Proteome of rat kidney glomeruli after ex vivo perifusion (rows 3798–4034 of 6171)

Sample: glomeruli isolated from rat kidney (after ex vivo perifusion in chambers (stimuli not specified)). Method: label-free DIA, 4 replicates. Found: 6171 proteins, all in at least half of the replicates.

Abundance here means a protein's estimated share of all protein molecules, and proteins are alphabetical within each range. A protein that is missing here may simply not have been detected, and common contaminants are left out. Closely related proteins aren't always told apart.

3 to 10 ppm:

| gene | accession | description |
| --- | --- | --- |
| Aamdc | A0A8I6GHU8 | Adipogenesis associated, Mth938 domain containing |
| Aars2 | D3ZX08 | Alanine--tRNA ligase, mitochondrial |
| Abcb11 | O70127 | Bile salt export pump |
| Abcb6 | O70595 | ATP-binding cassette sub-family B member 6 |
| Abl1 | E9PT20 | Tyrosine-protein kinase |
| Adam9 | E9PTA4 | ADAM metallopeptidase domain 9 |
| Adamtsl4 | Q4FZU4 | ADAMTS-like protein 4 |
| Adap2 | Q9JK15 | Arf-GAP with dual PH domain-containing protein 2 |
| Adck1 | A0A8I5Y874 | AarF domain-containing protein kinase 1 |
| Aebp1 | A2RUV9 | Adipocyte enhancer-binding protein 1 |
| Ajuba | Q5U2Z2 | LIM domain-containing protein ajuba |
| Akr1c12l1 | A0A8J8YPV6 | NADP-dependent oxidoreductase domain-containing protein |
| Aldh1a2 | Q63639 | Retinal dehydrogenase 2 |
| Alg9 | D3ZCW5 | Mannosyltransferase |
| Ankmy2 | A0A0G2K8N6 | Ankyrin repeat and MYND domain containing 2 |
| Ano1 | A0A8I5ZNW7 | Anoctamin |
| Apoa2 | P04638 | Apolipoprotein A-II |
| Arb2a | A0A8I6GH74 | Family with sequence similarity 172, member A |
| Arfgef2 | Q7TSU1 | Brefeldin A-inhibited guanine nucleotide-exchange protein 2 |
| Arhgap18 | F1LXP8 | Rho GTPase activating protein 18 |
| Arhgap35 | P81128 | Rho GTPase-activating protein 35 |
| Ascc1 | G3V619 | Activating signal cointegrator 1 complex subunit 1 |
| Atg3 | Q6AZ50 | Ubiquitin-like-conjugating enzyme ATG3 |
| Atp9a | A0A8I6GI47 | Phospholipid-transporting ATPase |
| Atpaf1 | D3ZY50 | ATP synthase mitochondrial F1 complex assembly factor 1 |
| Bag3 | A6IA08 | BAG cochaperone 3 |
| Bag5 | Q5QJC9 | BAG family molecular chaperone regulator 5 |
| Bbs4 | D4A8B1 | Bardet-Biedl syndrome 4 |
| Bloc1s4 | G3V6R9 | Biogenesis of lysosomal organelles complex 1 subunit 4 |
| Bmp2k | A0A8I6GK59 | BMP-2 inducible kinase |
| Borcs5 | B1H257 | BLOC-1-related complex subunit 5 |
| Cad | A0A8I5ZMM2 | Carbamoyl-phosphate synthetase 2, aspartate transcarbamylase, and dihydroorotase |
| Card19 | A0A8I6AAF1 | Caspase recruitment domain family, member 19 |
| Cars1 | A0A8I5Y9V4 | Cysteine--tRNA ligase, cytoplasmic |
| Casp3 | P55213 | Caspase-3 |
| Ccdc102a | D3ZSR7 | Coiled-coil domain-containing protein 102A |
| Ccdc115 | B2GV96 | Coiled-coil domain containing 115 |
| Ccdc6 | D4AEK9 | Coiled-coil domain containing 6 |
| Ccpg1 | A0A8I5ZKK0 | Cell cycle progression 1 |
| Cemip2 | A0A0G2JZA7 | hyaluronoglucosaminidase |
| Cgn | A0A8I6A4L9 | Cingulin |
| Ciao2b | D3Z8Q7 | Cytosolic iron-sulfur assembly component 2B |
| Cnnm2 | Q5U2P1 | Metal transporter CNNM2 |
| Col6a5 | A0A0G2JTX7 | Collagen type VI alpha 5 chain |
| Commd6 | D4A8E7 | COMM domain-containing protein 6 |
| Coq2 | Q499N4 | 4-hydroxybenzoate polyprenyltransferase, mitochondrial |
| Coq8b | Q6AY19 | Atypical kinase COQ8B, mitochondrial |
| Cpne8 | B5DEX3 | Copine 8 |
| Cpsf3 | G3V6W7 | Cleavage and polyadenylation specific factor 3 |
| Crocc | F1M6Q2 | Ciliary rootlet coiled-coil, rootletin |
| Csf1 | Q8JZQ0 | Macrophage colony-stimulating factor 1 |
| Ctcf | Q9R1D1 | Transcriptional repressor CTCF |
| Ctdspl2 | Q5XIK8 | CTD small phosphatase-like protein 2 |
| Cuta | Q6MGD0 | Protein CutA |
| Cyp4a10 | P08516 | Cytochrome P450 4A10 |
| Dennd3 | D4A2H4 | DENN domain containing 3 |
| Dennd6a | D4A544 | DENN domain containing 6A |
| Dhrs11 | G3V978 | Dehydrogenase/reductase 11 |
| Dip2a | F1LZ43 | Disco-interacting protein 2 homolog A |
| Dlgap4 | P97839 | Disks large-associated protein 4 |
| Dpf2 | G3V8U3 | Double PHD fingers 2 |
| Dpy19l3 | D4A9G5 | Dpy-19 like C-mannosyltransferase 3 |
| Ears2 | M0RAI4 | Nondiscriminating glutamyl-tRNA synthetase EARS2, mitochondrial |
| Ebna1bp2 | Q5M920 | EBNA1 binding protein 2 |
| Ecpas | A0A8I6AH81 | Ecm29 proteasome adaptor and scaffold |
| Efnb2 | A6IWT6 | Ephrin B2 |
| Ei24 | Q4KM77 | Etoposide-induced protein 2.4 homolog |
| Eif4ebp2 | Q497A9 | Eukaryotic translation initiation factor 4E binding protein 2 |
| Eif4g3 | A0A8I6AMY8 | Eukaryotic translation initiation factor 4 gamma, 3 |
| Eloa | Q63187 | Elongin-A |
| Elovl5 | Q920L7 | Very long chain fatty acid elongase 5 |
| Eogt | Q5NDL0 | EGF domain-specific O-linked N-acetylglucosamine transferase |
| Ephb4 | A0A8I6AIK2 | receptor protein-tyrosine kinase |
| Epn1 | O88339 | Epsin-1 |
| Epn3 | Q4V882 | Epsin-3 |
| Erbb2 | P06494 | Receptor tyrosine-protein kinase erbB-2 |
| Ero1b | A0A0G2KAP1 | Endoplasmic reticulum oxidoreductase 1 beta |
| F3 | P42533 | Tissue factor |
| Fads1 | Q920R3 | Acyl-CoA (8-3)-desaturase |
| Faf1 | Q924K2 | FAS-associated factor 1 |
| Fam91a1 | B2RYP3 | Fam91a1 protein |
| Fbxl20 | Q9QZH7 | F-box/LRR-repeat protein 20 |
| Fbxo30 | Q5XI67 | F-box only protein 30 |
| Fdft1 | Q02769 | Squalene synthase |
| Fggy | F1LSP9 | FGGY carbohydrate kinase domain containing |
| Fibp | A0A8J8Y8E0 | FGF1 intracellular binding protein |
| Fmr1 | Q80WE1 | Fragile X messenger ribonucleoprotein 1 |
| Fnta | Q04631 | Protein farnesyltransferase/geranylgeranyltransferase type-1 subunit alpha |
| Gak | P97874 | Cyclin-G-associated kinase |
| Galnt14 | A6H9Z9 | Polypeptide N-acetylgalactosaminyltransferase |
| Galnt7 | Q9R0C5 | N-acetylgalactosaminyltransferase 7 |
| Ggcx | O88496 | Vitamin K-dependent gamma-carboxylase |
| Glt8d1 | Q6AYF6 | Glycosyltransferase 8 domain-containing protein 1 |
| Gmppa | Q5XIC1 | Mannose-1-phosphate guanylyltransferase regulatory subunit alpha |
| Golph3 | Q9ERE4 | Golgi phosphoprotein 3 |
| Gpat3 | Q4V8J4 | Glycerol-3-phosphate acyltransferase 3 |
| Gpr107 | D3ZWZ9 | Protein GPR107 |
| Gsta6 | Q6AXY0 | Glutathione S-transferase A6 |
| Hdhd2 | Q6AYR6 | Haloacid dehalogenase-like hydrolase domain-containing protein 2 |
| Hmbs | P19356 | Porphobilinogen deaminase |
| Hnmt | Q01984 | Histamine N-methyltransferase |
| Hs2st1 | G3V7N0 | Heparan sulfate 2-O-sulfotransferase 1 |
| Huwe1 | P51593 | E3 ubiquitin-protein ligase HUWE1 |
| Hycc2 | A0A8I6A5B0 | Hyccin PI4KA lipid kinase complex subunit 2 |
| Ifi35 | Q5M849 | Interferon-induced protein 35 |
| Igfals | P35859 | Insulin-like growth factor-binding protein complex acid labile subunit |
| Ikbip | Q5EAJ6 | Inhibitor of nuclear factor kappa-B kinase-interacting protein |
| Immp2l | A0A8I6A7I6 | Inner mitochondrial membrane peptidase subunit 2 |
| Inpp5b | F1LP71 | phosphoinositide 5-phosphatase |
| Insr | P15127 | Insulin receptor |
| Ipo4 | D4A2D7 | Importin 4 |
| Iqsec1 | A0A0G2JUG7 | IQ motif and SEC7 domain-containing protein 1 |
| Itgb3 | Q8R2H2 | Integrin beta-3 |
| Kpna1 | P83953 | Importin subunit alpha-5 |
| Lifr | O70535 | Leukemia inhibitory factor receptor |
| Lpcat1 | Q1HAQ0 | Lysophosphatidylcholine acyltransferase 1 |
| Lrrc19 | D4A6K7 | Leucine rich repeat containing 19 |
| Mad1l1 | D3ZIV3 | Mitotic arrest deficient 1 like 1 |
| Manbal | Q5BJY8 | Mannosidase beta like |
| Map6 | Q63560 | Microtubule-associated protein 6 |
| Mcc | A0A0G2K098 | MCC regulator of WNT signaling pathway |
| Mfap3l | Q6AYP2 | Microfibrillar-associated protein 3-like |
| Micu1 | Q6P6Q9 | Calcium uptake protein 1, mitochondrial |
| Mios | D3Z9C0 | Meiosis regulator for oocyte development |
| Mmp9 | P50282 | Matrix metalloproteinase-9 |
| Mpo | A0A0G2K1A2 | Myeloperoxidase |
| Mre11 | Q9JIM0 | Double-strand break repair protein MRE11 |
| Mrpl4 | D4A131 | Large ribosomal subunit protein uL4m |
| Mrps9 | A6INQ7 | Mitochondrial ribosomal protein S9 |
| Msrb3 | A0A8I6A7J1 | Peptide-methionine (R)-S-oxide reductase |
| Mtif2 | Q68FQ5 | Translation initiation factor IF-2, mitochondrial |
| Mtif3 | A0A8I5ZWK9 | Mitochondrial translational initiation factor 3 |
| Mtmr1 | A0A8I5Y1D5 | phosphatidylinositol-3,5-bisphosphate 3-phosphatase |
| Myg1 | Q641W2 | MYG1 exonuclease |
| Naa35 | Q6DKG0 | N-alpha-acetyltransferase 35, NatC auxiliary subunit |
| Nap1l1 | Q9Z2G8 | Nucleosome assembly protein 1-like 1 |
| Nat1 | P50297 | Arylamine N-acetyltransferase 1 |
| Ncbp1 | Q56A27 | Nuclear cap-binding protein subunit 1 |
| Ndufaf5 | B2GV71 | Arginine-hydroxylase NDUFAF5, mitochondrial |
| Nexn | Q9Z2J4 | Nexilin |
| Ngly1 | Q5XI55 | Peptide-N(4)-(N-acetyl-beta-glucosaminyl)asparagine amidase |
| Nmi | A0A8I6A371 | N-myc (and STAT) interactor |
| Nova2 | F1M4H5 | NOVA alternative splicing regulator 2 |
| Nsun2 | D4A3S8 | tRNA (cytosine(34)-C(5))-methyltransferase |
| Ntpcr | A0A8I6GIM3 | Nucleoside-triphosphatase, cancer-related |
| Orm1 | P02764 | Alpha-1-acid glycoprotein |
| Patj | F1MAD2 | InaD-like protein |
| Pcdh12 | F1MA46 | Protocadherin 12 |
| Pdf | F1LVY9 | Peptide deformylase |
| Pex5 | Q2M2R8 | Peroxisomal targeting signal 1 receptor |
| Pex6 | P54777 | Peroxisomal ATPase PEX6 |
| Pfas | D4AB17 | phosphoribosylformylglycinamidine synthase |
| Pigt | D4A604 | Phosphatidylinositol glycan anchor biosynthesis, class T |
| Pla2g15 | Q675A5 | Lysosomal phospholipase A and acyltransferase |
| Plekha6 | A0A8I6AKY1 | Pleckstrin homology domain containing A6 |
| Plod1 | Q63321 | Procollagen-lysine,2-oxoglutarate 5-dioxygenase 1 |
| Pom121 | P52591 | Nuclear envelope pore membrane protein POM 121 |
| Ppfibp2 | A0A8I5ZVX1 | PPFIA binding protein 2 |
| Ppm1b | P35815 | Protein phosphatase 1B |
| Ppp1r1a | P19103 | Protein phosphatase 1 regulatory subunit 1A |
| Pptc7 | D4A520 | Protein phosphatase |
| Prkar2b | P12369 | cAMP-dependent protein kinase type II-beta regulatory subunit |
| Prkcd | P09215 | Protein kinase C delta type |
| Prmt5 | D4A0E8 | Protein arginine N-methyltransferase 5 |
| Prpsap1 | Q63468 | Phosphoribosyl pyrophosphate synthase-associated protein 1 |
| Ptpn21 | Q62728 | Tyrosine-protein phosphatase non-receptor type 21 |
| Ptprj | A0A8I6GK94 | protein-tyrosine-phosphatase |
| Pxk | Q4FZZ1 | PX domain-containing protein kinase-like protein |
| Q6AY64 | Q6AY64 | UPF0669 protein C6orf120 homolog |
| Qprt | Q5I0M2 | Nicotinate-nucleotide pyrophosphorylase [carboxylating] |
| Qsox2 | D3ZP13 | Sulfhydryl oxidase |
| Rabep2 | Q62835 | Rab GTPase-binding effector protein 2 |
| Rabggtb | Q08603 | Geranylgeranyl transferase type-2 subunit beta |
| Rabl6 | D3ZKQ4 | RAB, member RAS oncogene family-like 6 |
| Ralgdsl2 | A0A0U1RS29 | Ral guanine nucleotide dissociation stimulator-like 2 |
| Rap1gds1 | A0A0G2K1D2 | Rap1 GTPase-GDP dissociation stimulator 1 |
| Rbfox2 | A1A5R1 | RNA binding protein fox-1 homolog 2 |
| Rfk | F7FDV5 | riboflavin kinase |
| Ric8a | Q80ZG1 | Chaperone Ric-8A |
| Robo2 | A0A0G2JZA1 | Roundabout guidance receptor 2 |
| Rpia | D4A7L6 | ribose-5-phosphate isomerase |
| Rrp9 | B0BND5 | Ribosomal RNA processing 9, U3 small nucleolar RNA binding protein |
| Rusf1 | Q499P8 | RUS family member 1 |
| Sap18 | G3V7F6 | Histone deacetylase complex subunit SAP18 |
| Saraf | Q6AYN2 | Store-operated calcium entry-associated regulatory factor |
| Scyl2 | D4A1Y0 | SCY1 like pseudokinase 2 |
| Sft2d3 | D3ZV26 | Vesicle transport protein |
| Sh3bp4 | Q9JJS5 | SH3 domain-binding protein 4 |
| Sh3gl2 | O35179 | Endophilin-A1 |
| Shoc2 | Q6AYI5 | Leucine-rich repeat protein SHOC-2 |
| Sirt3 | A0A8I5XWT5 | Sirtuin 3 |
| Slc15a4 | O09014 | Solute carrier family 15 member 4 |
| Slc17a1 | Q62795 | Sodium-dependent phosphate transport protein 1 |
| Slc22a4 | Q9R141 | Solute carrier family 22 member 4 |
| Slc25a26 | A0A8I6AAR8 | Mitochondrial S-adenosylmethionine carrier protein |
| Slc25a46 | Q5EB62 | Mitochondrial outer membrane protein SLC25A46 |
| Slc30a1 | Q62720 | Proton-coupled zinc antiporter SLC30A1 |
| Snx13 | A0A0G2JUH8 | Sorting nexin 13 |
| Snx29 | A0A8I6A5K5 | Sorting nexin 29 |
| Spart | E9PT90 | Spartin |
| Spn | P13838 | Leukosialin |
| St6gal1 | P13721 | Beta-galactoside alpha-2,6-sialyltransferase 1 |
| Stim2 | A0A8I6A6S4 | Stromal interaction molecule 2 |
| Stk25 | Q6V9V9 | non-specific serine/threonine protein kinase |
| Stmn1 | P13668 | Stathmin |
| Stra6 | Q4QR83 | Receptor for retinol uptake STRA6 |
| Supt6h | A0A0G2K0J0 | Transcription elongation factor spt6 |
| Swi5 | Q63ZV7 | DNA repair protein SWI5 homolog |
| Syf2 | Q4QRB2 | Pre-mRNA-splicing factor SYF2 |
| Tacc1 | A0A0G2K9K2 | Transforming, acidic coiled-coil containing protein 1 |
| Tcaim | P0DKR2 | T-cell activation inhibitor, mitochondrial |
| Tcn2 | Q9R0D6 | Transcobalamin-2 |
| Thoc6 | Q6AY87 | THO complex subunit 6 homolog |
| Tmem168 | Q5PQM0 | Transmembrane protein 168 |
| Tnc | A0A0G2K1L0 | Tenascin C |
| Ttyh3 | A0A0G2K0W3 | Protein tweety homolog |
| Txnl4a | A0A0G2K7P4 | N-terminal amino-acid N(alpha)-acetyltransferase NatA |
| Ube3a | F1M7B8 | Ubiquitin-protein ligase E3A |
| Ubfd1 | G3V8E4 | Ubiquitin family domain containing 1 |
| Uchl1 | Q00981 | Ubiquitin carboxyl-terminal hydrolase isozyme L1 |
| Uchl3 | Q91Y78 | Ubiquitin carboxyl-terminal hydrolase isozyme L3 |
| Uprt | A0A8I6G3Q5 | Uracil phosphoribosyltransferase homolog |
| Usf1 | F7FDQ5 | Thiosulfate sulfurtransferase like domain containing 1 |
| Usp39 | B2GV41 | ubiquitinyl hydrolase 1 |
| Vmp1 | Q91ZQ0 | Vacuole membrane protein 1 |
| Vps13a | A0A8I6A4A2 | Vacuolar protein sorting 13 homolog A |
| Wdfy3 | A0A8I6A7K7 | WD repeat and FYVE domain containing 3 |
| Wdr70 | Q5EB92 | WD repeat-containing protein 70 |
| Wdr77 | Q4QR85 | Methylosome protein WDR77 |
| Wdr81 | D4A929 | WD repeat-containing protein 81 |
| Wdr82 | M0R565 | WD repeat domain 82 |
| Wwox | A0A8I6AEI3 | WW domain-containing oxidoreductase |
| Yipf6 | Q4QQU5 | Protein YIPF6 |
| Zdhhc13 | E9PU37 | Palmitoyltransferase |
| Zdhhc17 | E9PTT0 | Palmitoyltransferase ZDHHC17 |
| Zdhhc5 | Q2THW7 | Palmitoyltransferase ZDHHC5 |
| Zfp362 | A0A8I5ZWA1 | Zinc finger protein 362 |